# Flavobacterium johnsoniae rpsA (30S ribosomal protein S1) [A5FG81]

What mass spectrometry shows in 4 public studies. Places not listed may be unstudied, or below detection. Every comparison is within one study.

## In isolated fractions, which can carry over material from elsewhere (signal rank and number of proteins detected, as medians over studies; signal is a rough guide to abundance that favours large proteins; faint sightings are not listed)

cultured cells, soluble fraction [#11 of 2400 (1 study)]
cultured cells, membranes [#46 of 1700 (2 studies, 19 to 74)]
cultured cells, culture medium [#61 of 1200 (1 study)]
cultured cells, 70S ribosomes [#23 of 81 (1 study)]
cultured cells, outer membrane [#190 of 1800 (1 study)]